== SLC16A1 – Solute carrier family 16 member 1, Canis lupus ==

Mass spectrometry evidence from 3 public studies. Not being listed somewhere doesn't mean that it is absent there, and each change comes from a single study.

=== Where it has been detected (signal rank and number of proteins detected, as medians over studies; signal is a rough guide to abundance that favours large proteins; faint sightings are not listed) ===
* cerebrospinal fluid: no. 420 of 1000 (1 study)

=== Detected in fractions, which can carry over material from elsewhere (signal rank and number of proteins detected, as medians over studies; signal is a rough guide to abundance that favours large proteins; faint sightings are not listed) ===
* cecum, mucus: no. 700 of 2700 (1 study)
* proximal colon, mucus: no. 910 of 3200 (1 study)

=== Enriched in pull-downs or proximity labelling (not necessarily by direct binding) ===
* anti-GFP pull-downs from MDCK-C7 cells expressing tagged human claudins or GFP; claudin 1 pull-down vs GFP alone: 2.5x (n=4)
* anti-GFP pull-downs from MDCK-C7 cells expressing tagged human claudins or GFP; claudin 10b pull-down vs GFP alone: quantified only in Claudin 10b (n=4)
* anti-GFP pull-downs from MDCK-C7 cells expressing tagged human claudins or GFP; claudin 12 pull-down vs GFP alone: 3.5x (n=4)
* anti-GFP pull-downs from MDCK-C7 cells expressing tagged human claudins or GFP; claudin 5 pull-down vs GFP alone: 2.7x (n=4)